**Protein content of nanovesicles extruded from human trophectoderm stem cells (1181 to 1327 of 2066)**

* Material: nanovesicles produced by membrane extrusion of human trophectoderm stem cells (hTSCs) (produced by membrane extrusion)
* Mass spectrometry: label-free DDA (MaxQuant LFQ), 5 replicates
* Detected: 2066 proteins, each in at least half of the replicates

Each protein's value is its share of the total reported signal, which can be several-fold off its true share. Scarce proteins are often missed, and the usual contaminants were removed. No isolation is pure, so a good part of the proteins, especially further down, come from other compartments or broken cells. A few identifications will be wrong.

1181. CUL4B, Cullin-4B — 80 ppm, known location: cytoplasm and nucleus
1182. GBF1, Golgi-specific brefeldin A-resistance guanine nucleotide exchange factor 1 — 80 ppm, known location: Golgi and endoplasmic reticulum
1183. PTGES2, Prostaglandin E synthase 2 — 80 ppm, known location: Golgi and cytoplasm
1184. DNAAF5, Dynein axonemal assembly factor 5 — 79 ppm, known location: cytoplasm and dynein axonemal particle
1185. NDUFA2, NADH dehydrogenase [ubiquinone] 1 alpha subcomplex subunit 2 — 79 ppm, seen in 3 of 5, known location: mitochondrion
1186. EXOC4, Exocyst complex component 4 — 79 ppm, known location: midbody and midbody ring
1187. FNDC3A, Fibronectin type-III domain-containing protein 3A — 79 ppm, known location: Golgi
1188. STAT3, Signal transducer and activator of transcription 3 — 79 ppm, known location: cytoplasm and nucleus
1189. CAPZA1, F-actin-capping protein subunit alpha-1 — 79 ppm, known location: cytoplasm and cytoskeleton
1190. KANK2, KN motif and ankyrin repeat domain-containing protein 2 — 79 ppm, known location: cytoplasm and mitochondrion
1191. CSNK2B, Casein kinase II subunit beta — 78 ppm, known location: nucleus
1192. NLN, Neurolysin, mitochondrial — 78 ppm, known location: mitochondrion and cytoplasm
1193. ITPR2, Inositol 1,4,5-trisphosphate-gated calcium channel ITPR2 — 78 ppm, known location: endoplasmic reticulum and cytoplasmic vesicle
1194. FAHD1, Oxaloacetate tautomerase FAHD1, mitochondrial — 78 ppm, known location: mitochondrion and cytoplasm
1195. MRPL46, Large ribosomal subunit protein mL46 — 78 ppm, known location: mitochondrion
1196. MRPS21, Small ribosomal subunit protein bS21m — 78 ppm, seen in 4 of 5, known location: mitochondrion
1197. VPS16, Vacuolar protein sorting-associated protein 16 homolog — 77 ppm, known location: late endosome membrane and lysosome
1198. ABCC1, Multidrug resistance-associated protein 1 — 77 ppm, known location: cell membrane and basolateral cell membrane
1199. RANGAP1, Ran GTPase-activating protein 1 — 77 ppm, known location: cytoplasm and nucleus
1200. SMC4, Structural maintenance of chromosomes protein 4 — 77 ppm, known location: nucleus and cytoplasm
1201. MANF, Mesencephalic astrocyte-derived neurotrophic factor — 77 ppm, known location: secreted and endoplasmic reticulum
1202. MFN2, Mitofusin-2 — 76 ppm, known location: mitochondrion
1203. LIMA1, LIM domain and actin-binding protein 1 — 76 ppm, known location: cytoplasm and cell junction
1204. PDHX, Pyruvate dehydrogenase protein X component, mitochondrial — 76 ppm, known location: mitochondrion
1205. HSPH1, Heat shock protein 105 kDa — 76 ppm, seen in 3 of 5, known location: cytoplasm
1206. MAN1B1, Endoplasmic reticulum mannosyl-oligosaccharide 1,2-alpha-mannosidase — 75 ppm, seen in 4 of 5, known location: endoplasmic reticulum
1207. RDX, Radixin — 75 ppm, known location: cell membrane and cytoplasm
1208. DAP3, Small ribosomal subunit protein mS29 — 75 ppm, known location: mitochondrion
1209. ARF6, ADP-ribosylation factor 6 — 75 ppm, known location: cytoplasm and cytosol
1210. HERC4, Probable E3 ubiquitin-protein ligase HERC4 — 75 ppm, seen in 4 of 5, known location: cytoplasm and cytosol
1211. SNAP23, Synaptosomal-associated protein 23 — 75 ppm, known location: cell membrane and synapse
1212. MSH6, DNA mismatch repair protein Msh6 — 74 ppm, known location: nucleus and chromosome
1213. DAB2, Disabled homolog 2 — 74 ppm, known location: cytoplasm and cytoplasmic vesicle
1214. MCU, Calcium uniporter protein, mitochondrial — 74 ppm, known location: mitochondrion
1215. LAMP2, Lysosome-associated membrane glycoprotein 2 — 74 ppm, seen in 3 of 5, known location: lysosome and endosome membrane
1216. PRKCA, Protein kinase C alpha type — 74 ppm, known location: cytoplasm and cell membrane
1217. ARCN1, Coatomer subunit delta — 74 ppm, known location: cytoplasm and Golgi
1218. MTX2, Metaxin-2 — 74 ppm, seen in 3 of 5, known location: mitochondrion
1219. FKBP8, Peptidyl-prolyl cis-trans isomerase FKBP8 — 74 ppm, known location: mitochondrion
1220. LEMD2, LEM domain-containing protein 2 — 74 ppm, known location: nucleus and cytoplasm
1221. BPNT2, Golgi-resident adenosine 3',5'-bisphosphate 3'-phosphatase — 74 ppm, known location: Golgi
1222. CAPNS1, Calpain small subunit 1 — 74 ppm, known location: cytoplasm and cell membrane
1223. CAPZA2, F-actin-capping protein subunit alpha-2 — 74 ppm, seen in 4 of 5
1224. PWP2, Periodic tryptophan protein 2 homolog — 74 ppm, known location: nucleus and nucleolus
1225. DNAJB12, DnaJ homolog subfamily B member 12 — 74 ppm, seen in 4 of 5, known location: endoplasmic reticulum and nucleus
1226. SQLE, Squalene monooxygenase — 73 ppm, known location: microsome membrane and endoplasmic reticulum
1227. PAPSS1, Bifunctional 3'-phosphoadenosine 5'-phosphosulfate synthase 1 — 73 ppm, seen in 4 of 5
1228. HSDL2, Hydroxysteroid dehydrogenase-like protein 2 — 73 ppm, known location: peroxisome and mitochondrion
1229. PIGG, GPI ethanolamine phosphate transferase 2, catalytic subunit — 73 ppm, known location: endoplasmic reticulum
1230. VPS26A, Vacuolar protein sorting-associated protein 26A — 73 ppm, seen in 4 of 5, known location: cytoplasm and endosome membrane
1231. SEC61B, Protein transport protein Sec61 subunit beta — 73 ppm, known location: endoplasmic reticulum
1232. TMPO, Lamina-associated polypeptide 2, isoform alpha — 73 ppm, known location: nucleus and chromosome
1233. MRPS25, Small ribosomal subunit protein mS25 — 73 ppm, known location: mitochondrion
1234. IGFBP7, Insulin-like growth factor-binding protein 7 — 73 ppm, seen in 4 of 5, known location: secreted
1235. CTTN, Src substrate cortactin — 73 ppm, known location: cytoplasm and cytoskeleton
1236. MYO9B, Unconventional myosin-IXb — 73 ppm, known location: cytoplasm and cell cortex
1237. ARF1/ARF3, ADP-ribosylation factor 1 — 73 ppm, seen in 3 of 5, known location: Golgi and synapse
1238. TXLNA, Alpha-taxilin — 72 ppm
1239. GULP1, PTB domain-containing engulfment adapter protein 1 — 72 ppm, known location: cytoplasm
1240. SMARCA5, SWI/SNF-related matrix-associated actin-dependent regulator of chromatin subfamily A member 5 — 72 ppm, known location: nucleus and chromosome
1241. EEF1E1, Eukaryotic translation elongation factor 1 epsilon-1 — 72 ppm, known location: cytoplasm and cytosol
1242. SEC24B, Protein transport protein Sec24B — 71 ppm, known location: cytoplasmic vesicle and copii-coated vesicle membrane
1243. EPS15L1, Epidermal growth factor receptor substrate 15-like 1 — 71 ppm, known location: cell membrane and nucleus
1244. P3H3, Prolyl 3-hydroxylase 3 — 71 ppm, known location: endoplasmic reticulum
1245. RPL8, Large ribosomal subunit protein uL2 — 71 ppm, known location: cytoplasm
1246. PES1, Pescadillo homolog — 71 ppm, known location: nucleus and nucleolus
1247. DNMT1, DNA (cytosine-5)-methyltransferase 1 — 70 ppm, known location: nucleus
1248. HSD17B11, Estradiol 17-beta-dehydrogenase 11 — 70 ppm, known location: endoplasmic reticulum and lipid droplet
1249. CD81, CD81 antigen — 70 ppm, known location: cell membrane and basolateral cell membrane
1250. MRPS7, Small ribosomal subunit protein uS7m — 70 ppm, known location: mitochondrion
1251. RO60, RNA-binding protein RO60 — 70 ppm, seen in 4 of 5, known location: cytoplasm
1252. COL5A2, Collagen alpha-2(V) chain — 70 ppm, known location: secreted and extracellular space
1253. U2AF2, Splicing factor U2AF 65 kDa subunit — 70 ppm, known location: nucleus
1254. UTP20, Small subunit processome component 20 homolog — 70 ppm, known location: nucleus and nucleolus
1255. CDCP1, CUB domain-containing protein 1 — 70 ppm, known location: cell membrane and secreted
1256. PLAU, Urokinase-type plasminogen activator — 70 ppm, seen in 3 of 5, known location: secreted
1257. DTYMK, Thymidylate kinase — 69 ppm
1258. MEST, Mesoderm-specific transcript homolog protein — 69 ppm, seen in 3 of 5, known location: endoplasmic reticulum
1259. HEATR1, HEAT repeat-containing protein 1 — 69 ppm, known location: nucleus and nucleolus
1260. ADARB1, Double-stranded RNA-specific editase 1 — 69 ppm, seen in 4 of 5, known location: nucleus and nucleolus
1261. NUP93, Nuclear pore complex protein Nup93 — 69 ppm, known location: nucleus and nuclear pore complex
1262. RPS15, Small ribosomal subunit protein uS19 — 69 ppm, seen in 4 of 5, known location: cytoplasm
1263. DNAJA3, DnaJ homolog subfamily A member 3, mitochondrial — 69 ppm, known location: mitochondrion and cytoplasm
1264. UQCRQ, Cytochrome b-c1 complex subunit 8 — 69 ppm, seen in 4 of 5, known location: mitochondrion
1265. GMPPB, Mannose-1-phosphate guanylyltransferase catalytic subunit beta — 69 ppm, seen in 4 of 5, known location: cytoplasm
1266. MRPS2, Small ribosomal subunit protein uS2m — 68 ppm, known location: mitochondrion
1267. CHLSN, Protein cholesin — 68 ppm, known location: secreted
1268. VAMP3, Vesicle-associated membrane protein 3 — 68 ppm, seen in 4 of 5, known location: early endosome membrane and recycling endosome membrane
1269. DDB1, DNA damage-binding protein 1 — 68 ppm, known location: cytoplasm and nucleus
1270. CRAT, Carnitine O-acetyltransferase — 68 ppm, known location: endoplasmic reticulum and peroxisome
1271. LARS2, Leucine--tRNA ligase, mitochondrial — 67 ppm, known location: mitochondrion
1272. BANF1, Barrier-to-autointegration factor — 67 ppm, known location: nucleus and chromosome
1273. SMAD3, Mothers against decapentaplegic homolog 3 — 67 ppm, known location: cytoplasm and nucleus
1274. NUMA1, Nuclear mitotic apparatus protein 1 — 67 ppm, known location: nucleus and nucleoplasm
1275. FARP1, FERM, ARHGEF and pleckstrin domain-containing protein 1 — 67 ppm, known location: cell membrane and synapse
1276. AXL, Tyrosine-protein kinase receptor UFO — 67 ppm, known location: cell membrane
1277. FAP, Prolyl endopeptidase FAP — 67 ppm, known location: cell surface and cell membrane
1278. CLPTM1L, Lipid scramblase CLPTM1L — 67 ppm, seen in 4 of 5, known location: endoplasmic reticulum
1279. NUP155, Nuclear pore complex protein Nup155 — 67 ppm, seen in 4 of 5, known location: nucleus and nuclear pore complex
1280. TRIOBP, TRIO and F-actin-binding protein — 67 ppm, seen in 4 of 5, known location: nucleus and cytoplasm
1281. MRPL44, Large ribosomal subunit protein mL44 — 67 ppm, known location: mitochondrion
1282. INF2, Inverted formin-2 — 67 ppm, known location: cytoplasm and perinuclear region
1283. SARM1, NAD(+) hydrolase SARM1 — 67 ppm, known location: cytoplasm and cell projection
1284. RSU1, Ras suppressor protein 1 — 66 ppm
1285. EXOC7, Exocyst complex component 7 — 66 ppm, known location: cytoplasm and cytosol
1286. TRIM22, E3 ubiquitin-protein ligase TRIM22 — 66 ppm, known location: cytoplasm and nucleus
1287. SLC25A20, Mitochondrial carnitine/acylcarnitine carrier protein — 66 ppm, known location: mitochondrion
1288. LGALS3, Galectin-3 — 66 ppm, seen in 4 of 5, known location: cytoplasm and nucleus
1289. PPP2R5D, Serine/threonine-protein phosphatase 2A 56 kDa regulatory subunit delta isoform — 66 ppm, known location: cytoplasm and nucleus
1290. ATP6AP1, V-type proton ATPase subunit S1 — 66 ppm, known location: endoplasmic reticulum and cytoplasmic vesicle
1291. RMDN3, Regulator of microtubule dynamics protein 3 — 66 ppm, known location: mitochondrion and cytoplasm
1292. PSMD11, 26S proteasome non-ATPase regulatory subunit 11 — 66 ppm, seen in 4 of 5, known location: nucleus and cytoplasm
1293. HCCS, Holocytochrome c-type synthase — 66 ppm, known location: mitochondrion and membrane
1294. CDC42BPA, Serine/threonine-protein kinase MRCK alpha — 66 ppm, known location: cytoplasm and cell projection
1295. GLB1, Beta-galactosidase — 66 ppm, known location: lysosome and cytoplasm
1296. MRPS16, Small ribosomal subunit protein bS16m — 65 ppm, seen in 4 of 5, known location: mitochondrion
1297. PMPCA, Mitochondrial-processing peptidase subunit alpha — 65 ppm, known location: mitochondrion
1298. RBCK1, RanBP-type and C3HC4-type zinc finger-containing protein 1 — 65 ppm
1299. PRPF4, U4/U6 small nuclear ribonucleoprotein Prp4 — 65 ppm, known location: nucleus
1300. ERGIC2, Endoplasmic reticulum-Golgi intermediate compartment protein 2 — 65 ppm, known location: endoplasmic reticulum and Golgi
1301. ITGA6, Integrin alpha-6 — 65 ppm, known location: cell membrane
1302. NDUFB6, NADH dehydrogenase [ubiquinone] 1 beta subcomplex subunit 6 — 65 ppm, seen in 4 of 5, known location: mitochondrion
1303. AHSA1, Activator of 90 kDa heat shock protein ATPase homolog 1 — 65 ppm, seen in 3 of 5, known location: cytoplasm and cytosol
1304. ZW10, Centromere/kinetochore protein zw10 homolog — 65 ppm, known location: cytoplasm and endoplasmic reticulum
1305. BNIP1, Vesicle transport protein SEC20 — 64 ppm, known location: endoplasmic reticulum and mitochondrion
1306. WDR36, WD repeat-containing protein 36 — 64 ppm, known location: nucleus and nucleolus
1307. PTK2, Focal adhesion kinase 1 — 64 ppm, known location: cell junction and focal adhesion
1308. TRMT10C, tRNA methyltransferase 10 homolog C — 64 ppm, known location: mitochondrion
1309. RTN3, Reticulon-3 — 64 ppm, seen in 3 of 5, known location: endoplasmic reticulum and Golgi
1310. RPL28, Large ribosomal subunit protein eL28 — 64 ppm, seen in 3 of 5, known location: cytoplasm
1311. API5, Apoptosis inhibitor 5 — 64 ppm, seen in 3 of 5, known location: nucleus and cytoplasm
1312. RAB5B, Ras-related protein Rab-5B — 64 ppm, seen in 4 of 5, known location: cell membrane and early endosome membrane
1313. RDH14, Retinol dehydrogenase 14 — 64 ppm
1314. TSC2, Tuberin — 63 ppm, known location: lysosome and cytoplasm
1315. ARHGEF2, Rho guanine nucleotide exchange factor 2 — 63 ppm, known location: cytoplasm and cytoskeleton
1316. EBNA1BP2, Probable rRNA-processing protein EBP2 — 63 ppm, known location: nucleus and nucleolus
1317. ANO10, Anoctamin-10 — 63 ppm, known location: cell membrane
1318. ACTL6A, Actin-like protein 6A — 63 ppm, seen in 4 of 5, known location: nucleus
1319. AP1G1, AP-1 complex subunit gamma-1 — 63 ppm, known location: Golgi and cytoplasmic vesicle
1320. GEMIN5, Gem-associated protein 5 — 63 ppm, known location: nucleus and nucleoplasm
1321. LUC7L2, Putative RNA-binding protein Luc7-like 2 — 63 ppm, seen in 3 of 5, known location: nucleus and nucleoplasm
1322. MFF, Mitochondrial fission factor — 63 ppm, known location: mitochondrion and peroxisome
1323. IDH3G, Isocitrate dehydrogenase [NAD] subunit gamma, mitochondrial — 63 ppm, known location: mitochondrion
1324. RAB3A, Ras-related protein Rab-3A — 62 ppm, known location: cytoplasm and cytosol
1325. RAB5A, Ras-related protein Rab-5A — 62 ppm, seen in 4 of 5, known location: cell membrane and early endosome membrane
1326. SLC16A3, Monocarboxylate transporter 4 — 62 ppm, seen in 4 of 5, known location: cell membrane and basolateral cell membrane
1327. MIPEP, Mitochondrial intermediate peptidase — 62 ppm, known location: mitochondrion